Bronchoalveolar lavage fluid proteome of C57BL/6 mice infected with Pseudomonas aeruginosa [1-380 of 1520]

Wild-type C57BL/6 mice received Pseudomonas aeruginosa intratracheally, and bronchoalveolar lavage fluid was collected 20 hours later. This acute bacterial pneumonia model causes neutrophil recruitment and leakage of plasma into the airspaces.

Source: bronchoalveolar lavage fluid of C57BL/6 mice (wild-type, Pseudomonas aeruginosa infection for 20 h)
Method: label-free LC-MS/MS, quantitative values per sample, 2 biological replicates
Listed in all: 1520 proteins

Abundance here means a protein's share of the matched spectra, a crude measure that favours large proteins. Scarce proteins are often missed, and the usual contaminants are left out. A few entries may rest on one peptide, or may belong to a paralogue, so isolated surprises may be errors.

Gene name	Description	Share (ppm)
Alb	Albumin	130000
Tf	Serotransferrin	37000
C3	Complement C3	25000
Serpina1c	Alpha-1-antitrypsin 1-3	21000
Serpina1d	Alpha-1-antitrypsin 1-4	20000
Pzp	Pregnancy zone protein	17000
Serpina1b	Alpha-1-antitrypsin 1-2	17000
Gc	Vitamin D-binding protein	12000
Mug1	Murinoglobulin-1	12000
Plg	Plasminogen	11000
Serpina1e	Alpha-1-antitrypsin 1-5	9800
Hpx	Hemopexin	9500
Ltf	Lactotransferrin	8800
Cp	Ceruloplasmin	8100
Serpina3k	Serine protease inhibitor A3K	7600
Cfh	Complement factor H	7400
Kng1	Kininogen-1	6800
Actg1	Actin, cytoplasmic 2	6800
Gsn	Gelsolin	6400
Fn1	Fibronectin	6300
Serpina3m	Serine protease inhibitor A3M	6200
Hp	Haptoglobin	5900
Ces1c	Carboxylesterase 1C	5500
C5	Complement C5	5500
Aldh1a1	Aldehyde dehydrogenase 1A1	5300
Itih4	Inter alpha-trypsin inhibitor, heavy chain 4	5100
Ahsg	Alpha-2-HS-glycoprotein	5100
Hbb-b1	Hemoglobin subunit beta-1	5000
Hba	Hemoglobin subunit alpha	4800
Serpina3n	Serine protease inhibitor A3N	4800
Actc1	Actin, alpha cardiac muscle 1	4600
Selenbp1	Methanethiol oxidase	4300
Chi3l1	Chitinase-3-like protein 1	4300
Apoh	Beta-2-glycoprotein 1	4200
Fgb	Fibrinogen beta chain	4100
Myh9	Myosin-9	4000
Cfb	Complement factor B	4000
C4b	Complement C4-B	3900
Serpina3c	Serine protease inhibitor A3C	3500
Flna	Filamin-A	3400
Itih1	Inter-alpha-trypsin inhibitor heavy chain H1	3300
Sftpa1	Pulmonary surfactant-associated protein A	3200
Inhca	Inhibitor of carbonic anhydrase	3100
S100a9	Protein S100-A9	3100
Aldh1a7	Aldehyde dehydrogenase, cytosolic 1	3000
Cfi	Complement factor I	2800
F2	Prothrombin	2800
Fgg	Fibrinogen gamma chain	2800
Ighg1	Ig gamma-1 chain C region, membrane-bound form	2700
A1bg	Alpha-1B-glycoprotein	2600
Lcn2	Neutrophil gelatinase-associated lipocalin	2500
Serpinc1	Antithrombin-III	2500
Vim	Vimentin	2500
Afm	Afamin	2400
Anxa5	Annexin A5	2400
Prdx6	Peroxiredoxin-6	2400
Gapdh	Glyceraldehyde-3-phosphate dehydrogenase	2300
Anxa1	Annexin A1	2300
Krt8	Keratin, type II cytoskeletal 8	2300
Tubb4b	Tubulin beta-4B chain	2300
H2bc14	Histone H2B type 1-M	2300
Ttr	Transthyretin	2300
Itih2	Inter-alpha-trypsin inhibitor heavy chain H2	2200
Klkb1	Plasma kallikrein	2200
Lyz2	Lysozyme C-2	2200
Fga	Fibrinogen alpha chain	2200
Igkc	Immunoglobulin kappa constant	2200
Chil3	Chitinase-like protein 3	2200
Gsto1	Glutathione S-transferase omega-1	2200
Plec	Plectin	2200
Clu	Clusterin	2200
Mug2	Murinoglobulin-2	2200
Ngp	Neutrophilic granule protein	2100
Cbr2	Carbonyl reductase [NADPH] 2	2100
Apoa1	Apolipoprotein A-I	2100
Serpinf2	Alpha-2-antiplasmin	2100
Qsox1	Sulfhydryl oxidase 1	2100
Pkm	Pyruvate kinase PKM	2100
Tkt	Transketolase	2100
H4c1	Histone H4	2100
sp.ALBU.HUMAN.		2100
Sftpd	Pulmonary surfactant-associated protein D	2100
Tubb5	Tubulin beta-5 chain	2000
Lcp1	Plastin-2	2000
Vcl	Vinculin	2000
P01864	Ig gamma-2A chain C region secreted form	2000
Tubb4a	Tubulin beta-4A chain	2000
Tubb2a	Tubulin beta-2A chain	1900
Ighg2b	Immunoglobulin heavy constant gamma 2B	1900
Hrg	Histidine-rich glycoprotein	1900
Gstm1	Glutathione S-transferase Mu 1	1900
Tln1	Talin-1	1800
Msn	Moesin	1800
Anxa6	Annexin A6	1800
Mpo	Myeloperoxidase	1700
Ighm	Immunoglobulin heavy constant mu	1700
Actn1	Alpha-actinin-1	1700
Sod1	Superoxide dismutase [Cu-Zn]	1700
F13b	Coagulation factor XIII B chain	1700
Hspa8	Heat shock cognate 71 kDa protein	1700
Hsp90ab1	Heat shock protein HSP 90-beta	1700
Hsp90aa1	Heat shock protein HSP 90-alpha	1600
Vtn	Vitronectin	1600
H1-3	Histone H1.3	1600
Eef2	Elongation factor 2	1600
Eno1	Alpha-enolase	1600
Apoa4	Apolipoprotein A-IV	1500
Anxa2	Annexin A2	1500
Pgd	6-phosphogluconate dehydrogenase, decarboxylating	1500
sp.ANXA5.HUMAN.		1400
Lifr	Leukemia inhibitory factor receptor	1400
Prdx1	Peroxiredoxin-1	1400
H2-Q10	H-2 class I histocompatibility antigen, Q10 alpha chain	1400
H1-4	Histone H1.4	1400
Anxa3	Annexin A3	1400
Krt7	Keratin, type II cytoskeletal 7	1400
Ywhaz	14-3-3 protein zeta/delta	1400
Thbs1	Thrombospondin-1	1300
C9	Complement component C9	1300
Itih3	Inter-alpha-trypsin inhibitor heavy chain H3	1300
C8b	Complement component C8 beta chain	1300
Bpifb1	BPI fold-containing family B member 1	1300
Myh14	Myosin-14	1300
Egfr	Epidermal growth factor receptor	1300
Ldha	L-lactate dehydrogenase A chain	1300
Krt18	Keratin, type I cytoskeletal 18	1300
Serping1	Plasma protease C1 inhibitor	1300
F12	Coagulation factor XII	1300
Pfn1	Profilin-1	1300
Actn4	Alpha-actinin-4	1300
Cyp2f2	Cytochrome P450 2F2	1200
Tgm2	Protein-glutamine gamma-glutamyltransferase 2	1200
Tuba1b	Tubulin alpha-1B chain	1200
Gdi2	Rab GDP dissociation inhibitor beta	1200
C8a	Complement component C8 alpha chain	1200
Serpinb1a	Leukocyte elastase inhibitor A	1200
Azgp1	Zinc-alpha-2-glycoprotein	1100
Chil4	Chitinase-like protein 4	1100
Gpld1	Phosphatidylinositol-glycan-specific phospholipase D	1100
C2	Complement C2	1100
Ppia	Peptidyl-prolyl cis-trans isomerase A	1100
Pgk1	Phosphoglycerate kinase 1	1100
A2m	Alpha-2-macroglobulin-P	1100
P03987	Ig gamma-3 chain C region	1100
Eef1a1	Elongation factor 1-alpha 1	1000
Tuba4a	Tubulin alpha-4A chain	1000
Serpina6	Corticosteroid-binding globulin	1000
Vcp	Transitional endoplasmic reticulum ATPase	1000
Serpind1	Heparin cofactor 2	1000
Wdr1	WD repeat-containing protein 1	1000
Ldhb	L-lactate dehydrogenase B chain	1000
Serpinb6	Serpin B6	1000
Iqgap1	Ras GTPase-activating-like protein IQGAP1	1000
Aldh2	Aldehyde dehydrogenase, mitochondrial	1000
Gpx3	Glutathione peroxidase 3	990
Cfp	Properdin	990
Sod3	Extracellular superoxide dismutase [Cu-Zn]	990
H1-5	Histone H1.5	970
Idh1	Isocitrate dehydrogenase [NADP] cytoplasmic	970
Gstm2	Glutathione S-transferase Mu 2	960
Aldoa	Fructose-bisphosphate aldolase A	960
Anxa4	Annexin A4	940
Inmt	Indolethylamine N-methyltransferase	940
Lta4h	Leukotriene A-4 hydrolase	940
Cap1	Adenylyl cyclase-associated protein 1	930
Pigr	Polymeric immunoglobulin receptor	930
Hspa5	Endoplasmic reticulum chaperone BiP	910
H2ac4	Histone H2A type 1-B	900
Pls3	Plastin-3	900
Fetub	Fetuin-B	880
Icam1	Intercellular adhesion molecule 1	880
Orm1	Alpha-1-acid glycoprotein 1	880
Fasn	Fatty acid synthase	880
Fbln5	Fibulin-5	870
Uba1	Ubiquitin-like modifier-activating enzyme 1	860
Taldo1	Transaldolase	860
Cltc	Clathrin heavy chain 1	860
P06330	Ig heavy chain V region AC38 205.12	830
Apob	Apolipoprotein B-100	830
Apoe	Apolipoprotein E	830
Ambp	Protein AMBP	830
Dstn	Destrin	830
Arhgdia	Rho GDP-dissociation inhibitor 1	830
Tagln2	Transgelin-2	830
Pnp	Purine nucleoside phosphorylase	820
Tgfbi	Transforming growth factor-beta-induced protein ig-h3	820
Rbp4	Retinol-binding protein 4	800
Cd177	CD177 antigen	800
Pygl	Glycogen phosphorylase, liver form	800
Cpn1	Carboxypeptidase N catalytic chain	790
Camp	Cathelicidin antimicrobial peptide	790
Cfd	Complement factor D	790
Dpysl2	Dihydropyrimidinase-related protein 2	770
Igfals	Insulin-like growth factor-binding protein complex acid labile subunit	770
Gpi	Glucose-6-phosphate isomerase	770
Cpn2	Carboxypeptidase N subunit 2	760
Hspa2	Heat shock-related 70 kDa protein 2	760
P4hb	Protein disulfide-isomerase	760
Efemp1	EGF-containing fibulin-like extracellular matrix protein 1	740
G6pdx	Glucose-6-phosphate 1-dehydrogenase X	740
Ces1d	Carboxylesterase 1D	740
Agt	Angiotensinogen	730
Ca2	Carbonic anhydrase 2	730
Il1rap	Interleukin-1 receptor accessory protein	730
Ezr	Ezrin	720
Fbln1	Fibulin-1	710
Rps27a	Ubiquitin-ribosomal protein eS31 fusion protein	710
Man2b1	Lysosomal alpha-mannosidase	710
Itgam	Integrin alpha-M	710
sp.PRDX1.HUMAN.		710
Akr1b1	Aldo-keto reductase family 1 member B1	710
Gstp1	Glutathione S-transferase P 1	690
Coro1a	Coronin-1A	690
Hist2h2aa1	Histone H2A type 2-A	680
Prep	Prolyl endopeptidase	680
Anxa11	Annexin A11	680
Gstm7	Glutathione S-transferase Mu 7	680
Tpi1	Triosephosphate isomerase	680
Gsta4	Glutathione S-transferase A4	680
Capn2	Calpain-2 catalytic subunit	660
Gpx1	Glutathione peroxidase 1	660
Aldh3a1	Aldehyde dehydrogenase, dimeric NADP-preferring	660
Pgam1	Phosphoglycerate mutase 1	650
Ywhaq	14-3-3 protein theta	650
C4bpa	C4b-binding protein	650
Ctsb	Cathepsin B	650
Lum	Lumican	630
C1ra	Complement C1r-A subcomponent	630
Ywhab	14-3-3 protein beta/alpha	630
Tcn2	Transcobalamin-2	630
Hspa4	Heat shock 70 kDa protein 4	630
Slc4a1	Band 3 anion transport protein	630
Actr3	Actin-related protein 3	620
Col6a1	Collagen alpha-1(VI) chain	620
Capn1	Calpain-1 catalytic subunit	620
Ddx21	Nucleolar RNA helicase 2	620
Sptan1	Spectrin alpha chain, non-erythrocytic 1	620
Bpifb9a	Vomeromodulin	600
Orm2	Alpha-1-acid glycoprotein 2	600
Pygb	Glycogen phosphorylase, brain form	600
F13a1	Coagulation factor XIII A chain	600
Prdx2	Peroxiredoxin-2	600
F10	Coagulation factor X	590
Myh11	Myosin-11	590
Hsp90b1	Endoplasmin	590
Postn	Periostin	570
Mdh1	Malate dehydrogenase, cytoplasmic	570
Rps3a	Small ribosomal subunit protein eS1	570
Hk3	Hexokinase-3	570
Arhgdib	Rho GDP-dissociation inhibitor 2	570
Tubb6	Tubulin beta-6 chain	570
Amy1	Alpha-amylase 1	560
Cd14	Monocyte differentiation antigen CD14	560
Pdcd6ip	Programmed cell death 6-interacting protein	560
Krt19	Keratin, type I cytoskeletal 19	560
Rac2	Ras-related C3 botulinum toxin substrate 2	560
Dsp	Desmoplakin	540
Serpinf1	Pigment epithelium-derived factor	540
Tppp3	Tubulin polymerization-promoting protein family member 3	540
Nme1	Nucleoside diphosphate kinase A	540
Cpb2	Carboxypeptidase B2	540
Rnh1	Ribonuclease inhibitor	540
Rdx	Radixin	540
Dync1h1	Cytoplasmic dynein 1 heavy chain 1	540
Jup	Junction plakoglobin	530
Mbl1	Mannose-binding protein A	530
Hgfac	Hepatocyte growth factor activator serine protease	530
Nme2	Nucleoside diphosphate kinase B	530
Ywhah	14-3-3 protein eta	530
Pgm1	Phosphoglucomutase-1	520
Gstm4	Glutathione S-transferase Mu 4	520
Hnrnpa2b1	Heterogeneous nuclear ribonucleoproteins A2/B1	520
Glod4	Glyoxalase domain-containing protein 4	510
Cfl1	Cofilin-1	510
Arpc1b	Actin-related protein 2/3 complex subunit 1B	510
Rps3	Small ribosomal subunit protein uS3	510
Gdi1	Rab GDP dissociation inhibitor alpha	510
Serpina10	Protein Z-dependent protease inhibitor	510
Ecm1	Extracellular matrix protein 1	510
Lyz1	Lysozyme C-1	510
Actr2	Actin-related protein 2	510
Akr1a1	Aldo-keto reductase family 1 member A1	510
Pdia3	Protein disulfide-isomerase A3	510
Pros1	Vitamin K-dependent protein S	490
Mmp9	Matrix metalloproteinase-9	490
Ywhag	14-3-3 protein gamma	490
Adipoq	Adiponectin	490
Ctsc	Dipeptidyl peptidase 1	490
Atp5f1b	ATP synthase F(1) complex catalytic subunit beta, mitochondrial	490
Blvrb	Flavin reductase (NADPH)	480
Masp2	Mannan-binding lectin serine protease 2	480
Ywhae	14-3-3 protein epsilon	480
Rac1	Ras-related C3 botulinum toxin substrate 1	480
Prdx5	Peroxiredoxin-5, mitochondrial	480
Itgb2	Integrin beta-2	480
Arpc2	Actin-related protein 2/3 complex subunit 2	480
C1s1	Complement C1s-1 subcomponent	460
Numa1	Nuclear mitotic apparatus protein 1	460
Mst1	Hepatocyte growth factor-like protein	460
P01878	Ig alpha chain C region	460
Rnase4	Ribonuclease 4	460
Lgals3	Galectin-3	460
Nrp1	Neuropilin-1	460
Gsr	Glutathione reductase, mitochondrial	460
Cd5l	CD5 antigen-like	450
Ftl1	Ferritin light chain 1	450
Elane	Neutrophil elastase	450
Sptbn1	Spectrin beta chain, non-erythrocytic 1	450
Npc2	NPC intracellular cholesterol transporter 2	450
Lgals3bp	Galectin-3-binding protein	450
Enpep	Glutamyl aminopeptidase	450
Por	NADPH--cytochrome P450 reductase	450
Csf1r	Macrophage colony-stimulating factor 1 receptor	430
Lbp	Lipopolysaccharide-binding protein	430
Eml2	Echinoderm microtubule-associated protein-like 2	430
Sec14l4	SEC14-like protein 4	430
Cdc42	Cell division control protein 42 homolog	430
Tfrc	Transferrin receptor protein 1	430
Sfn	14-3-3 protein sigma	430
Ace	Angiotensin-converting enzyme	430
Rhoa	Transforming protein RhoA	430
Gsta3	Glutathione S-transferase A3	430
Got1	Aspartate aminotransferase, cytoplasmic	430
Eif4a1	Eukaryotic initiation factor 4A-I	430
Hmgb2	High mobility group protein B2	430
Chia	Acidic mammalian chitinase	430
Pltp	Phospholipid transfer protein	420
Cndp2	Cytosolic non-specific dipeptidase	420
Psma4	Proteasome subunit alpha type-4	420
Arpc4	Actin-related protein 2/3 complex subunit 4	420
Pglyrp2	N-acetylmuramoyl-L-alanine amidase	420
Gda	Guanine deaminase	420
Aox3	Aldehyde oxidase 3	420
Gclc	Glutamate--cysteine ligase catalytic subunit	420
Mki67	Proliferation marker protein Ki-67	420
Psma1	Proteasome subunit alpha type-1	400
Lpl	Lipoprotein lipase	400
Fhl1	Four and a half LIM domains protein 1	390
Samhd1	Deoxynucleoside triphosphate triphosphohydrolase SAMHD1	390
Xdh	Xanthine dehydrogenase/oxidase	390
Tcp1	T-complex protein 1 subunit alpha	390
Mmp8	Neutrophil collagenase	390
Vasp	Vasodilator-stimulated phosphoprotein	390
Pcbp1	Poly(rC)-binding protein 1	390
Anxa7	Annexin A7	390
Napsa	Napsin-A	390
Ptgr1	Prostaglandin reductase 1	390
Lap3	Cytosol aminopeptidase	390
Txn	Thioredoxin	390
Capns1	Calpain small subunit 1	370
Cct8	T-complex protein 1 subunit theta	370
Lmna	Prelamin-A/C	370
Cand1	Cullin-associated NEDD8-dissociated protein 1	370
Cat	Catalase	370
Cpne3	Copine-3	370
Myl6	Myosin light polypeptide 6	360
Lrp1	Prolow-density lipoprotein receptor-related protein 1	360
Retnlg	Resistin-like gamma	360
Eif5a	Eukaryotic translation initiation factor 5A-1	360
Rpl6	Large ribosomal subunit protein eL6	360
H1-1	Histone H1.1	360
Ptpn6	Tyrosine-protein phosphatase non-receptor type 6	350
Aco1	Cytoplasmic aconitate hydratase	350
Ctsd	Cathepsin D	350
Tcof1	Treacle protein	350
Sult1d1	Sulfotransferase 1 family member D1	350
Cyrib	CYFIP-related Rac1 interactor B	350
Sri	Sorcin	350
Adh7	All-trans-retinol dehydrogenase [NAD(+)] ADH7	350
Ahcy	Adenosylhomocysteinase	350
Hspd1	60 kDa heat shock protein, mitochondrial	350
Serpine1	Plasminogen activator inhibitor 1	340
Npepps	Puromycin-sensitive aminopeptidase	340
Habp2	Factor VII-activating protease	340
Ehd2	EH domain-containing protein 2	340
Spta1	Spectrin alpha chain, erythrocytic 1	340
H3c2	Histone H3.2	340
Sptb	Spectrin beta chain, erythrocytic	340
Cdh5	Cadherin-5	340
Bcam	Basal cell adhesion molecule	340

Besides the usual plasma proteins, lactotransferrin, S100-A9, fibronectin and fibrinogen rank among the most abundant, in keeping with neutrophil influx and exudation of clotting and matrix proteins into the injured airspaces. Protease inhibitors such as pregnancy zone protein, murinoglobulin-1 and several serpins are also prominent.